## CCDC18 (Coiled-coil domain-containing protein 18) in Homo sapiens

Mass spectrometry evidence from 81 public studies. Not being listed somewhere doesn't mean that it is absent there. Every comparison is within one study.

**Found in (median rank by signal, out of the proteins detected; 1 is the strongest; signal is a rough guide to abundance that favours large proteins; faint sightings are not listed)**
• dermal interstitial fluid; rank 130 of 1300 (1 study)
• blastocyst; rank 420 of 5800 (1 study)
• colon goblet cells; rank 530 of 6800 (1 study)
• bone marrow mesenchymal stem cells; rank 500 of 4000 (1 study)
• urinary bladder; rank 390 of 1600 (1 study)
• colon organoids; rank 1000 of 7400 (1 study)
• OPM-2 cells; rank 1600 of 8100 (1 study)
• melanoma; rank 1900 of 7300 (1 study)
• epidermis; rank 1100 of 1900 (1 study)
• MAST109 cells; rank 2300 of 8700 (1 study)
• HEK293 Flp-In cells; rank 2400 of 8400 (1 study)
• HUVEC; rank 2500 of 7900 (2 studies, 1200 to 3800)
• Mast97 cells; rank 2600 of 8700 (1 study)
• KCNR cells; rank 2600 of 8700 (1 study)
• Flp-In 293 cells; rank 2500 of 7700 (1 study)
• hCMEC/D3 cells; rank 1700 of 3200 (1 study)
• LP-1 cells; rank 2900 of 8100 (1 study)
• A431 cells; rank 3000 of 7900 (1 study)
• NCI-H2030 cells; rank 2700 of 6500 (2 studies, 1800 to 3600)
• OCI-AML3 cells; rank 1900 of 2900 (1 study)
• HUVEC-CS cells; rank 2800 of 5900 (1 study)
• Merkel cell carcinoma xenograft tumor (Homo sapiens with Mus musculus); rank 3800 of 11000 (1 study)
• Jurkat cells; rank 3200 of 7600 (4 studies, 2400 to 5600)
• BeWo b30 cells; rank 2200 of 3300 (1 study)
• HBEC3-KT cells; rank 2700 of 4600 (1 study)
• BLM cells; rank 3600 of 7700 (1 study)
• OCI-Ly1 cells; rank 3700 of 7900 (1 study)
• bone marrow plasma cells; rank 2600 of 3900 (1 study)
• HEK293 cells; rank 3800 of 7800 (8 studies, middle half 3000 to 4200)
• NCI-H292 cells; rank 3400 of 6000 (1 study)
• HEK293T cells; rank 3800 of 7400 (6 studies, 2400 to 6400)
• intestinal organoid monolayers; rank 3600 of 6300 (1 study)
• MCF10A cells; rank 4200 of 8400 (2 studies, 2400 to 5900)
• LPS141 cells; rank 4400 of 8200 (1 study)
• MDA-MB-231 cells; rank 4700 of 9500 (2 studies, 4600 to 4900)
• intestinal organoid monolayers (Homo sapiens with microbial community); rank 4000 of 6300 (1 study)
• NCI-H1975 cells; rank 4500 of 7900 (1 study)
• SK-MEL-147 cells; rank 4600 of 8000 (1 study)
• choroid plexus organoids; rank 4200 of 6300 (1 study)
• SW1463 cells; rank 4900 of 8600 (1 study)
• IMR-90 cells; rank 4800 of 8100 (1 study)
• K562 cells; rank 4600 of 7400 (4 studies, 2200 to 5400)
• HepG2 cells; rank 4800 of 8100 (2 studies, 4400 to 5200)
• mesenchymal stem cells; rank 4300 of 6300 (1 study)
• A549-ACE2 cells (Homo sapiens with Severe acute respiratory syndrome coronavirus 2); rank 4300 of 6300 (1 study)
• SK-MEL-2 cells; rank 4900 of 8000 (1 study)
• A549-ACE2 cells; rank 4300 of 6300 (1 study)
• KBM-7 cells; rank 4800 of 7500 (1 study)
• U2OS cells; rank 5100 of 8700 (2 studies, 5000 to 5200)
• THP-1 macrophages (Homo sapiens with Vaccinia virus); rank 4700 of 7200 (1 study)
• SW620 cells; rank 5000 of 7200 (1 study)
• embryoid bodies; rank 5800 of 9500 (1 study)
• embryonic stem cells; rank 5800 of 9000 (1 study)
• HT-1080 cells; rank 5800 of 8900 (1 study)
• induced pluripotent stem cells; rank 6100 of 9600 (1 study)
• MIA PaCa-2 cells; rank 5900 of 8600 (1 study)
• T-REx-293 cells; rank 6100 of 8900 (1 study)
• Huh7 cells; rank 7100 of 11000 (1 study)
• HCT116 cells; rank 7300 of 11000 (1 study)
• 1321N1 cells; rank 7300 of 11000 (1 study)
• SK-MEL-28 cells; rank 7600 of 11000 (1 study)

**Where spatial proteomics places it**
• centrosome; HEK293 cells

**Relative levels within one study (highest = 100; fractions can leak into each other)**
• BT-549 cells 100, HCC1937 cells 84, HCC70 cells 59, SK-BR-3 cells 51, down to MCF7 cells 35
• HCC1937 cells 100, BT-549 cells 44, HCC1599 cells 32, MDA-MB-231 cells 30, down to HCC2157 cells 25
• Jurkat cells 100, A431 cells 100, NCI-H2030 cells 68, BLM cells 63, down to SK-MEL-2 cells 34

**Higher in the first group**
• primary B cells isolated from human peripheral blood and cultured; EBV infection (2 days) vs uninfected: 1.5× (n=3)
• primary B cells isolated from human peripheral blood and cultured; EBV infection (4 days) vs uninfected: 3.3× (n=3)
• primary B cells isolated from human peripheral blood and cultured; EBV infection (7 days) vs uninfected: 3.2× (n=3)
• primary B cells isolated from human peripheral blood and cultured; EBV infection (14 days) vs uninfected: 2.6× (n=3)
• primary B cells isolated from human peripheral blood and cultured; EBV infection (28 days) vs uninfected: 2.3× (n=3)
• cultured human cells; FBL knockdown vs scrambled control, 48 h: 1.5× (n=3)
• embryoid bodies differentiated from human HS980 embryonic stem cells vs human HS980 embryonic stem cells; embryoid body differentiation vs undifferentiated stem cells: 1.3× (n=3)
• FACS-sorted erythroid cells from in vitro differentiation of human CD34+ hematopoietic stem and progenitor cells; orthochromatic stage vs polychromatophilic stage: 1.9× (n=4)
• H9 human embryonic stem cells differentiating into induced neurons by NGN2 induction; day 1 vs day 0 of neuronal differentiation: 2.4× (n=2)
• H9 human embryonic stem cells differentiating into induced neurons by NGN2 induction; day 4 vs day 0 of neuronal differentiation: 2.1× (n=2)

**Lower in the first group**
• human A431 epidermoid carcinoma cells; gefitinib (48 h) vs untreated, both with BCL6 siRNA: 1.4× (n=3)
• cultured human cells; covalent PIN1 inhibitor CL71 vs DMSO: 1.4× (n=2)
• cultured human cells; FBL knockdown vs scrambled control, 96 h: 2.7× (n=3)
• human HEK293T cells; chronic heat stress 39 °C for 1 day vs 37 °C, Hsp90β knockout: 3.1× (n=3)
• human HEK293T cells; chronic heat stress 39 °C for 4 days vs 37 °C, Hsp90β knockout: 2.5× (n=3)
• proliferative early-passage human IMR90 lung fibroblasts; DMAG-17 (3 days) vs untreated: 1.7× (n=3)
• proliferative early-passage human IMR90 lung fibroblasts; serum starvation (0.01% FBS, 1 day) vs complete medium: quantified only in untreated (n=3)
• H9 human embryonic stem cells differentiating into induced neurons by NGN2 induction; day 6 vs day 0 of neuronal differentiation: 1.5× (n=2)
• H9 human embryonic stem cells differentiating into induced neurons by NGN2 induction; day 8 vs day 0 of neuronal differentiation: 1.7× (n=2)
• H9 human embryonic stem cells differentiating into induced neurons by NGN2 induction; day 10 vs day 0 of neuronal differentiation: 2.2× (n=2)
• H9 human embryonic stem cells differentiating into induced neurons by NGN2 induction; day 12 vs day 0 of neuronal differentiation: 1.9× (n=2)
• human iPSC-derived cells carrying doxycycline-inducible NGN2, cultured feeder-free; day 7 of neuronal induction vs undifferentiated iPSCs: quantified only in iPSC (n=3)
• human iPSC-derived cells carrying doxycycline-inducible NGN2, cultured feeder-free; day 14 of neuronal induction vs undifferentiated iPSCs: quantified only in iPSC (n=3)
• human induced pluripotent stem cells 201B7 vs human dermal fibroblasts HDF1388 in culture; iPSC 201B7 vs parental dermal fibroblasts: 1.8× (n=3)
• human LX-2 hepatic stellate cell line lysates; TGF-β1 vs untreated: 1.6× (n=6)
• human pluripotent stem cells differentiating into cerebral organoids; 8 days vs 0 min of differentiation: 1.4× (n=4)
• human SW1222 colorectal cancer cells; acidic pH 6.4 vs pH 7.4, both in hypoxia: 2× (n=3)

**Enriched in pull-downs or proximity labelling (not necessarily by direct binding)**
• BioID1 streptavidin pull-downs from human HEK293T cells; BioID1-LRRK2 pull-down vs BioID1 tag alone: 8.2× (n=8)
• miniTurbo streptavidin pull-downs from human HEK293T cells; miniTurbo-LRRK2 pull-down vs miniTurbo tag alone: 8.6× (n=8)

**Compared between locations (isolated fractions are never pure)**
• extracellular vesicles isolated by density gradient from postmortem brain tissue of individuals with Alzheimer's disease; density fraction 7 (mitochondria-enriched EVs) vs fraction 4 (endo-lysosomal-enriched EVs): 2.5× higher (n=8)
• extracellular vesicles isolated by density gradient from postmortem brain tissue of individuals with Alzheimer's disease; density fraction 8 vs fraction 1: 22× higher (n=5)

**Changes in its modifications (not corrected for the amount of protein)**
• K822 acetylation (Q5T9S5): human HAP1 cells; MS-275 (3 µM, 24 h) vs untreated: 2.8× higher (n=3)
• S1353 phosphorylation (Q5T9S5): human RPE-1 retinal pigment epithelial cells; DYRK1A(WT)-SFB overexpression vs parental: 2× lower (n=4)
• S1353 phosphorylation (Q5T9S5): human RPE-1 retinal pigment epithelial cells; kinase-dead DYRK1A(K188R)-SFB vs wild-type DYRK1A-SFB overexpression: 1.7× higher (n=4)
• S1355 phosphorylation (Q5T9S5): human retinal pigment epithelial cells; okadaic acid vs untreated: 1.5× lower (n=3)
• S1355 phosphorylation (Q5T9S5): human RPE1 epithelial cells; DYRK1B-SFB overexpression (doxycycline, 36 h) vs DYRK1B control line: 1.8× lower (n=2)
• S1355 phosphorylation (Q5T9S5): human pluripotent stem cells differentiating into cerebral organoids; 8 days vs 0 min of differentiation: 1.6× lower (n=4)
• S421 phosphorylation (Q5T9S5): human PANC-1 pancreatic carcinoma cells; vvDD-IL2 vaccinia virus infection vs mock: 3.8× higher (n=4)